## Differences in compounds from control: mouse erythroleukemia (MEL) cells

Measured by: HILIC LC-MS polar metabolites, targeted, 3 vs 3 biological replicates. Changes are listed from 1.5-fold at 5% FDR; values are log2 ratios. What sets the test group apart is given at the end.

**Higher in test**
  Ribose 1-phosphate — +1.4, 3/3 agree
  Glycineamide ribonucleotide — +1.4, 3/3 agree
  Cystathionine — +1.3, 3/3 agree
  N-Formylmethionine — +1.2, 3/3 agree
  PRPP — +1.2, 3/3 agree
  Serine — +1.0, 3/3 agree
  AICAR — +0.7, 3/3 agree
  2,3-Bisphosphoglyceric acid — +0.7, 3/3 agree

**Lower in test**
  Dihydroxyacetone phosphate — -1.0, 3/3 agree
  CAR 3:0 — -0.8, 3/3 agree
  2-Hydroxyglutaric acid — -0.8, 3/3 agree
  Ornithine — -0.7, 3/3 agree
  Orotic acid — -0.7, 3/3 agree

The comparison: 100 nM folic acid vs 2000 nM folic acid, both with vehicle. Mouse erythroleukemia (MEL) cells were cultured for 48 hours in medium containing 100 nM rather than 2000 nM folic acid, a mild folate depletion. Folate cofactors donate one-carbon units to two steps of de novo purine synthesis, the formylation of glycineamide ribonucleotide (GAR) and of AICAR. Polar metabolites were compared by targeted HILIC LC-MS.

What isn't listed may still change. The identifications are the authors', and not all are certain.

Glycineamide ribonucleotide and AICAR, the substrates of the two folate-dependent transformylases in purine synthesis, both rise, as do PRPP and serine. This fits a partial block of purine synthesis when folate is limiting.